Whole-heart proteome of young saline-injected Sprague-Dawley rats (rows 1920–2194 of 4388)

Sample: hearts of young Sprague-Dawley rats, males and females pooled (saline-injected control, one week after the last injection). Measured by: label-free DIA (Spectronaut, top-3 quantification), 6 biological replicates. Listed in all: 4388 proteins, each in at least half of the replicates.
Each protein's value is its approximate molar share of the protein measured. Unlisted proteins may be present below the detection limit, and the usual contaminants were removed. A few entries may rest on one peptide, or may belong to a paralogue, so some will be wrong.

| gene | accession | protein | abundance (ppm) |
| --- | --- | --- | --- |
| LOC100361025 | A0A0G2K9I8 |  | 25 |
| Mcts1 | A0A0G2K724 | Malignant T-cell-amplified sequence | 25 |
| Chchd4 | Q5BJN5 | Mitochondrial intermembrane space import and assembly protein 40 | 25 |
| Uchl3 | Q91Y78 | Ubiquitin carboxyl-terminal hydrolase isozyme L3 | 25 |
| Chchd7 | D4AC73 | Coiled-coil-helix-coiled-coil-helix domain-containing protein 7 | 25 |
| Ncan | P55067 | Neurocan core protein | 25 |
| Fbln1 | D3ZQ25 | Fibulin-1 | 25 |
| Gmppb | D4A746 |  | 25 |
| Psmb3 | P40112 | Proteasome subunit beta type-3 | 25 |
| Srm | Q99MI5 | Spermidine synthase | 25 |
| Map2k1 | A0A0H2UHI2 | Dual specificity mitogen-activated protein kinase kinase 1 | 25 |
| Smtn | D4ABA5 | Smoothelin | 25 |
| Mrps16 | D4A7X1 | Small ribosomal subunit protein bS16m | 25 |
| Rbm8a | Q27W01 | RNA-binding protein 8A | 25 |
| Dnm3 | Q08877 | Dynamin-3 | 25 |
| Tfg | Q6AYR1 | RCG52996, isoform CRA_a | 25 |
| Ndrg1 | Q6JE36 | Protein NDRG1 | 25 |
| Fxr1 | A0A0G2JWD2 | FMR1 autosomal homolog 1 | 25 |
| Arpc1b | O88656 | Actin-related protein 2/3 complex subunit 1B | 25 |
| Prodh | F1MAR6 | Proline dehydrogenase | 25 |
| Lrrc40 | G3V7I7 | Leucine rich repeat containing 40 | 25 |
| Appl1 | D3ZWA8 | Adaptor protein, phosphotyrosine interacting with PH domain and leucine zipper 1 | 25 |
| Rps27l | P24051 | Small ribosomal subunit protein eS27-like | 25 |
| C7 | A0A0G2K7X7 |  | 25 |
| Fn3krp | B2RYN1 | protein-ribulosamine 3-kinase | 25 |
| Stxbp3 | Q99PV2 | Syntaxin binding protein 3 | 25 |
| Pgm3 | B2RYN0 | Phosphoacetylglucosamine mutase | 25 |
| Mrps25 | Q4QR80 | Small ribosomal subunit protein mS25 | 25 |
| Lrrc39 | D3ZXS4 | Leucine-rich repeat-containing protein 39 | 25 |
| Klkb1 | P14272 | Plasma kallikrein | 25 |
| Gamt | G3V960 | Guanidinoacetate N-methyltransferase | 25 |
| Sirt2 | A0A0G2JWM2 | NAD-dependent protein deacetylase | 25 |
| LOC691828 | M0RA79 |  | 25 |
| Gsk3b | A0A0G2JSH4 | Glycogen synthase kinase-3 beta | 25 |
| C8a | D3ZWD6 | Complement C8 alpha chain | 25 |
| RT1-A1 | A0A0G2K8G8 |  | 25 |
| Gclm | P48508 | Glutamate--cysteine ligase regulatory subunit | 25 |
| Uqcc2 | B5DFN3 | Ubiquinol-cytochrome-c reductase complex assembly factor 2 | 25 |
| Pak3 | Q62829 | Serine/threonine-protein kinase PAK 3 | 25 |
| Azgp1 | Q63678 | Zinc-alpha-2-glycoprotein | 25 |
| Rdh14 | D3ZUY0 | Retinol dehydrogenase 14 | 25 |
| Rpl3l | D4A9G1 | 60S ribosomal protein L3-like | 24 |
| Cobll1 | F1M124 | Cordon-bleu WH2 repeat protein-like 1 | 24 |
| Tesc | D3ZTN1 | Calcineurin B homologous protein 3 | 24 |
| Arf4 | P61751 | ADP-ribosylation factor 4 | 24 |
| Nol3 | Q62881 | Nucleolar protein 3 | 24 |
| Lyrm4 | D3ZYM7 | LYR motif containing 4 | 24 |
| Mrpl37 | Q6AXT0 | Large ribosomal subunit protein mL37 | 24 |
| Tars2 | Q68FW7 | Threonine--tRNA ligase, mitochondrial | 24 |
| Amt | M0R9I6 | Aminomethyltransferase, mitochondrial | 24 |
| F12 | A0A0H2UI19 | Coagulation factor XII | 24 |
| Ensa | P60841 | Alpha-endosulfine | 24 |
| S100a13 | D3ZTB5 |  | 24 |
| Ap2m1 | P84092 | AP-2 complex subunit mu | 24 |
| Ppp1r3d | D3ZZ26 | Protein phosphatase 1 regulatory subunit | 24 |
| Rrbp1 | F1M853 | Ribosome-binding protein 1 | 24 |
| Aldh16a1 | Q3T1L0 | Aldehyde dehydrogenase family 16 member A1 | 24 |
| A0A0G2JTG4 | A0A0G2JTG4 |  | 24 |
| Vamp2 | R9PY00 |  | 24 |
| Mapre2 | M0R7M8 | Microtubule-associated protein RP/EB family member 2 | 24 |
| Pfkl | P30835 | ATP-dependent 6-phosphofructokinase, liver type | 24 |
| Uchl1 | Q00981 | Ubiquitin carboxyl-terminal hydrolase isozyme L1 | 24 |
| Capn1 | P97571 | Calpain-1 catalytic subunit | 24 |
| G6pc | A0A096MKF4 |  | 24 |
| Impdh2 | E9PU28 | Inosine-5'-monophosphate dehydrogenase 2 | 24 |
| Stat3 | P52631 | Signal transducer and activator of transcription 3 | 24 |
| Sdhd | Q6PCT8 | Succinate dehydrogenase [ubiquinone] cytochrome b small subunit, mitochondrial | 24 |
| Osbp | D4A9D8 | Oxysterol-binding protein | 24 |
| Dkc1 | A0A0G2K700 |  | 24 |
| Lyrm7 | B4F7A1 | Complex III assembly factor LYRM7 | 24 |
| Copb1 | P23514 | Coatomer subunit beta | 24 |
| Agpat3 | B0BNL8 | Agpat3 protein | 24 |
| Tsr2 | G3V6B8 |  | 24 |
| AABR07016623.1 | D3ZEI0 | Large ribosomal subunit protein eL28 | 24 |
| Eif4g2 | F1LN59 |  | 24 |
| Ggct | D3ZPV8 | gamma-glutamylcyclotransferase | 24 |
| Crkl | Q5U2U2 | Crk-like protein | 24 |
| H1-0 | P43278 | Histone H1.0 | 24 |
| Wfs1 | E9PT53 | Wolframin ER transmembrane glycoprotein | 24 |
| Eif3i | B0BNA7 | Eukaryotic translation initiation factor 3 subunit I | 24 |
| Esyt1 | A0A0G2JXJ7 | Extended synaptotagmin-1 | 24 |
| Sympk | Q561R4 | Sympk protein | 24 |
| Abcb8 | A0A0H2UHH3 | Mitochondrial potassium channel ATP-binding subunit | 24 |
| Mapk14 | G3V617 | Mitogen-activated protein kinase 14 | 23 |
| Dusp3 | G3V9L3 |  | 23 |
| Aldh3a1 | P11883 | Aldehyde dehydrogenase, dimeric NADP-preferring | 23 |
| Trim25 | D4A9N5 | E3 ubiquitin/ISG15 ligase TRIM25 | 23 |
| Nt5c3a | B2GUX5 |  | 23 |
| Bzw1 | Q6P7P5 | eIF5-mimic protein 2 | 23 |
| Atg16l2 | D4A9M7 | Protein Atg16l2 | 23 |
| Rbbp4 | B5DFB2 |  | 23 |
| Glrx | Q9ESH6 | Glutaredoxin-1 | 23 |
| Tax1bp3 | A0A1W2Q5Z6 | Tax1-binding protein 3 | 23 |
| Tmod4 | D3ZSG3 | Tropomodulin 4 | 23 |
| Mpi | Q68FX1 | Mannose-6-phosphate isomerase | 23 |
| Rab11fip5 | A0A0G2K4A0 | Rab11 family-interacting protein 5 | 23 |
| A0A0G2JWZ2 | A0A0G2JWZ2 |  | 23 |
| Jpt1 | A0A059NZR0 | HN1 | 23 |
| Mrpl11 | A0A0G2JYU2 | Large ribosomal subunit protein uL11m | 23 |
| Cpped1 | Q66H71 | Serine/threonine-protein phosphatase CPPED1 | 23 |
| Cbx3 | Q5RJK5 | Chromobox 3 | 23 |
| Ifit2 | Q4V8H9 | Interferon-induced protein with tetratricopeptide repeats 2 | 23 |
| Sgcg | Q5XID6 | Gamma-sarcoglycan | 23 |
| Mat2a | F1LRB8 | S-adenosylmethionine synthase | 23 |
| Rpl31 | P62902 | Large ribosomal subunit protein eL31 | 23 |
| Prpsap2 | O08618 | Phosphoribosyl pyrophosphate synthase-associated protein 2 | 23 |
| Txn2 | P97615 | Thioredoxin, mitochondrial | 23 |
| Calcoco1 | Q66HR5 | Calcium-binding and coiled-coil domain-containing protein 1 | 23 |
| Ssb | P38656 | Lupus La protein homolog | 23 |
| RyR | D7UNT5 | Cardiac-type ryanodine receptor | 23 |
| V5QQW0 | V5QQW0 | Galectin | 23 |
| Pcyt1a | P19836 | Choline-phosphate cytidylyltransferase A | 23 |
| Kmt2d | A0A0G2JVD6 | Histone-lysine N-methyltransferase 2D | 23 |
| Ubl5 | A9UMW0 | Ubiquitin-like protein 5 | 23 |
| Hddc3 | D4A500 | Guanosine-3',5'-bis(diphosphate) 3'-pyrophosphohydrolase MESH1 | 23 |
| Edf1 | B0BNJ5 | Endothelial differentiation-related factor 1 | 23 |
| Scarb2 | P27615 | Lysosome membrane protein 2 | 23 |
| Tamm41 | D3ZKT0 | Phosphatidate cytidylyltransferase, mitochondrial | 23 |
| Ecsit | Q5XIC2 | Evolutionarily conserved signaling intermediate in Toll pathway, mitochondrial | 23 |
| Fn3k | D3ZZU8 | protein-ribulosamine 3-kinase | 23 |
| Yod1 | Q32Q05 | Ubiquitin thioesterase OTU1 | 23 |
| Pgrmc2 | Q5XIU9 | Membrane-associated progesterone receptor component 2 | 23 |
| Nt5c2 | D3ZMY7 | Cytosolic purine 5'-nucleotidase | 23 |
| Clk2 | A0A0G2K5Q8 |  | 23 |
| Lamtor2 | D4A465 |  | 23 |
| Hbs1l | A0A0G2K2P6 | HBS1-like protein | 23 |
| Eif3g | Q5RK09 | Eukaryotic translation initiation factor 3 subunit G | 23 |
| Pkig | Q6YH22 |  | 23 |
| Ighv3-72l1 | D4ACR1 | Ig-like domain-containing protein | 23 |
| Eif3h | Q6P9U8 | Eukaryotic translation initiation factor 3 subunit H | 22 |
| Pycr3 | Q5PQJ6 | Pyrroline-5-carboxylate reductase 3 | 22 |
| Mycbp | D4A7F2 |  | 22 |
| Ndufaf1 | F1LWG4 | Complex I intermediate-associated protein 30, mitochondrial | 22 |
| Myef2 | A0A0G2K402 | Myelin expression factor 2 | 22 |
| Upf2 | D3ZT03 | UPF2, regulator of nonsense mediated mRNA decay | 22 |
| Prpf31 | D3ZI68 | U4/U6 small nuclear ribonucleoprotein Prp31 | 22 |
| Sh3bgrl3 | B2RZ27 | SH3 domain-binding glutamic acid-rich-like protein 3 | 22 |
| Oga | A0A0H2UI10 | Protein O-GlcNAcase | 22 |
| Snx12 | A0A096MKE2 |  | 22 |
| Ubxn1 | Q499N6 | UBX domain-containing protein 1 | 22 |
| Glrx-ps16 | Q6AY00 | Glutaredoxin like 1 | 22 |
| Hbq1b | A0A1K0GGD5 | Globin d1 | 22 |
| Calu | G3V6S3 | Calumenin | 22 |
| Mrps17 | D3ZTR1 |  | 22 |
| Galk1 | Q5RKH2 | Galactokinase | 22 |
| Phgdh | O08651 | D-3-phosphoglycerate dehydrogenase | 22 |
| LOC299567 | Q5I0H8 | LOC299567 protein | 22 |
| Hectd4 | F1LZX5 |  | 22 |
| Ipo9 | D4A857 | Importin 9 | 22 |
| Hdlbp | Q3KRF2 |  | 22 |
| Dek | Q6AXS3 | Protein DEK | 22 |
| Smyd2 | Q7M6Z3 | N-lysine methyltransferase SMYD2 | 22 |
| Trappc2l | B2RYU6 | Trafficking protein particle complex subunit 2-like protein | 22 |
| Dpp3 | O55096 | Dipeptidyl peptidase 3 | 22 |
| Lrrc47 | F1LT49 | Leucine rich repeat containing 47 | 22 |
| Sphk2 | Q6AYB2 |  | 22 |
| Snrpd1 | B2RZB7 |  | 22 |
| Dut | P70583 | Deoxyuridine 5'-triphosphate nucleotidohydrolase | 22 |
| Fam185a | B1WBS7 | Family with sequence similarity 185, member A | 22 |
| Wdr37 | D3ZQ02 | WD repeat-containing protein 37 | 22 |
| Stat1 | F1M9D6 | Signal transducer and activator of transcription | 22 |
| Slc8a1 | M0R3V7 |  | 22 |
| Cbx1 | D4A3T3 | Chromobox 1 | 22 |
| RT1-A1b | Q9QYP8 | A1b | 22 |
| Cops6 | D3ZI16 | COP9 signalosome complex subunit 6 | 22 |
| S100a9 | A0A0H2UHJ1 | Protein S100-A9 | 22 |
| Slk | G3V7I8 | non-specific serine/threonine protein kinase | 22 |
| Mrpl9 | Q641X9 | Large ribosomal subunit protein bL9m | 22 |
| Clpb | A0A0G2K3V9 | Mitochondrial disaggregase | 22 |
| Vcan | Q9ERB4 | Versican core protein | 22 |
| Ndufaf2 | A0A0G2JZF6 | NADH:ubiquinone oxidoreductase complex assembly factor 2 | 22 |
| Nln | A0A0G2JSY3 | Neurolysin, mitochondrial | 22 |
| Ivns1abp | A0A0G2K427 | Influenza virus NS1A binding protein | 22 |
| Rexo2 | Q5U1X1 | Oligoribonuclease, mitochondrial | 22 |
| Caprin1 | Q5M9G3 | Caprin-1 | 22 |
| Rab6a | Q9WVB1 | Ras-related protein Rab-6A | 22 |
| Acin1 | E9PST5 | Apoptotic chromatin condensation inducer in the nucleus | 22 |
| Pipox | Q5I0K1 | Pipecolic acid oxidase | 22 |
| Fer | A0A140TAC4 |  | 22 |
| C4 | P08649 | Complement C4 | 22 |
| Apom | P14630 | Apolipoprotein M | 22 |
| Tecrl | D4A1Y9 | Trans-2,3-enoyl-CoA reductase-like | 22 |
| Bmp10 | A0A0H2UHH4 | Bone morphogenetic protein 10 | 21 |
| Scrn2 | Q6AYR8 | Secernin-2 | 21 |
| Emc2 | A0A0A0MXU4 | ER membrane protein complex subunit 2 | 21 |
| Eea1 | F1LUA1 | Early endosome antigen 1 | 21 |
| Ecpas | F1M446 | Ecm29 proteasome adaptor and scaffold | 21 |
| Cd47 | A0A0G2JTH4 | Leukocyte surface antigen CD47 | 21 |
| Mri1 | Q5HZE4 | Methylthioribose-1-phosphate isomerase | 21 |
| Mfge8 | P70490 | Lactadherin | 21 |
| Tomm40 | G3V8F5 | Translocase of outer mitochondrial membrane 40 | 21 |
| Cd9 | P40241 | CD9 antigen | 21 |
| Nudt13 | M0R515 | NAD(P)H pyrophosphatase NUDT13, mitochondrial | 21 |
| Tcea1 | Q4KLL0 | Transcription elongation factor A protein 1 | 21 |
| Qars1 | Q66H61 | Glutamine--tRNA ligase | 21 |
| Ociad1 | Q5XIG4 | OCIA domain-containing protein 1 | 21 |
| Ppp3r1 | A0A0H2UHV6 |  | 21 |
| Cyb5r1 | Q5EB81 | NADH-cytochrome b5 reductase 1 | 21 |
| Grsf1 | A0A0G2JTY6 | G-rich sequence factor 1 | 21 |
| Lamtor1 | Q6P791 | Ragulator complex protein LAMTOR1 | 21 |
| Nmt1 | Q8K1Q0 | Glycylpeptide N-tetradecanoyltransferase 1 | 21 |
| Ap2s1 | P62744 | AP-2 complex subunit sigma | 21 |
| Triap1 | D3ZY71 | TP53 regulated inhibitor of apoptosis 1 | 21 |
| Tomm34 | Q3KRD5 | Mitochondrial import receptor subunit TOM34 | 21 |
| Macf1 | A0A0G2JWA8 | Actin cross-linking family 7 | 21 |
| Rragc | Q0D2L6 | Ras-related GTP-binding protein | 21 |
| Fth1 | A0JPM7 | Ferritin | 21 |
| Parp1 | P27008 | Poly [ADP-ribose] polymerase 1 | 21 |
| Ruvbl1 | P60123 | RuvB-like 1 | 21 |
| Ubqln1 | A0A140TAI1 | Ubiquilin 1 | 21 |
| Hmgcs2 | P22791 | Hydroxymethylglutaryl-CoA synthase, mitochondrial | 21 |
| Lamtor4 | D4AD29 | Ragulator complex protein LAMTOR4 | 21 |
| Vps4a | F7F1Y3 | vesicle-fusing ATPase | 21 |
| Rpap2 | Q5I0E6 | RNA polymerase II subunit B1 CTD phosphatase Rpap2 | 21 |
| Cpox | Q3B7D0 | Oxygen-dependent coproporphyrinogen-III oxidase, mitochondrial | 21 |
| Paip1 | A0A0G2JVP5 | Polyadenylate-binding protein-interacting protein 1 | 21 |
| Naga | Q66H12 | Alpha-N-acetylgalactosaminidase | 21 |
| Ppm1k | A6K136 | Protein phosphatase Mn(2+)-dependent 1K | 21 |
| Wars2 | F1M8H2 | tryptophan--tRNA ligase | 21 |
| Dlg1 | F1LNM0 | Disks large homolog 1 | 21 |
| Col4a5 | F1LUN5 | Collagen type IV alpha 5 chain | 21 |
| Eif3d | Q6AYK8 | Eukaryotic translation initiation factor 3 subunit D | 21 |
| Srsf5 | Q09167 | Serine/arginine-rich splicing factor 5 | 21 |
| Sncg | A0A0G2K0T6 | Synuclein, gamma | 21 |
| Tmed10 | Q63584 | Transmembrane emp24 domain-containing protein 10 | 21 |
| Mt-co1 | Q8HIC9 | Cytochrome c oxidase subunit 1 | 21 |
| Ilf3 | Q9JIL3 | Interleukin enhancer-binding factor 3 | 21 |
| Bcap31 | Q6AY58 |  | 21 |
| Nudt19 | Q6AYD9 | Acyl-coenzyme A diphosphatase NUDT19 | 21 |
| Lin7a | F1LQV9 |  | 21 |
| Cops7a | F1MAA2 |  | 21 |
| Pfkp | C7C5T2 | ATP-dependent 6-phosphofructokinase | 21 |
| Enah | A0A0G2K6I4 | Protein enabled homolog | 21 |
| Atp6v1g2 | Q8R2H0 | V-type proton ATPase subunit G | 21 |
| Iscu | B2RZ79 | Iron-sulfur cluster assembly enzyme ISCU | 21 |
| Mrps27 | D4A3E8 | Small ribosomal subunit protein mS27 | 21 |
| Cd81 | Q6P9V1 | Tetraspanin | 21 |
| Q62614 | Q62614 | Na-Ca exchanger isoform NACA1 | 21 |
| C8b | P55314 | Complement component C8 beta chain | 21 |
| Eif3el1 | A0A0G2K273 | Eukaryotic translation initiation factor 3 subunit E | 21 |
| Adissp | Q4KM45 | Adipose-secreted signaling protein | 21 |
| Gnpda1 | M0RCH5 |  | 21 |
| Hsph1 | Q66HA8 | Heat shock protein 105 kDa | 21 |
| Nlrx1 | A0A0G2K1Q1 | NLR family member X1 | 21 |
| Cab39 | A0A0G2JZH0 | Calcium binding protein 39 | 21 |
| Vwa1 | Q642A6 | von Willebrand factor A domain-containing protein 1 | 21 |
| Svil | F1M155 | Supervillin | 21 |
| Lbh | A0A0G2KAD4 |  | 21 |
| Actl6a | Q4KM87 | Actin-like protein 6A | 20 |
| Me1 | A0A0G2K1S6 | Malic enzyme | 20 |
| Erbin | M0R9T2 | Erbb2 interacting protein | 20 |
| C4bpa | Q63514 | C4b-binding protein alpha chain | 20 |
| Tubb2b | Q3KRE8 | Tubulin beta-2B chain | 20 |
| Mrps18b | A0A0G2JUQ9 | Small ribosomal subunit protein mS40 | 20 |
| Agk | D3Z9L0 | Acylglycerol kinase, mitochondrial | 20 |
| Fdx1 | P24483 | Adrenodoxin, mitochondrial | 20 |
| Spryd7 | Q5M7T2 | SPRY domain-containing protein 7 | 20 |
| Mrpl24 | Q66H47 | Large ribosomal subunit protein uL24m | 20 |
| Tbcb | Q1RP74 | Tubulin-folding cofactor B | 20 |
| Mrpl2 | Q498T4 | Large ribosomal subunit protein uL2m | 20 |
| Hmgn5 | M0R5F8 | High mobility group nucleosome binding domain 5 | 20 |
| Usp9x | D3ZC84 |  | 20 |
| Nudt21 | B4F764 | Cleavage and polyadenylation specificity factor subunit 5 | 20 |
| Timm10b | Q9R1B1 | Mitochondrial import inner membrane translocase subunit Tim10 B | 20 |
| Scoc | Q5RJZ6 | Short coiled-coil protein | 20 |
| Mrpl48 | D3ZDX7 | Mitochondrial ribosomal protein L48 | 20 |
| Hmbs | A0A0G2K1N3 | hydroxymethylbilane synthase | 20 |
| Babam2 | Q6P7Q1 | BRISC and BRCA1-A complex member 2 | 20 |
| Snx5 | M0RA17 |  | 20 |
| Trak1 | D4ACC5 | Trafficking kinesin protein 1 | 20 |
| Fbl | P22509 | rRNA 2'-O-methyltransferase fibrillarin | 20 |
| Mrps9 | B0BN68 |  | 20 |
| Fbn1 | G3V9M6 | Fibrillin-1 | 20 |
| Efemp1 | O35568 | EGF-containing fibulin-like extracellular matrix protein 1 | 20 |
| Vps16 | Q642A9 |  | 20 |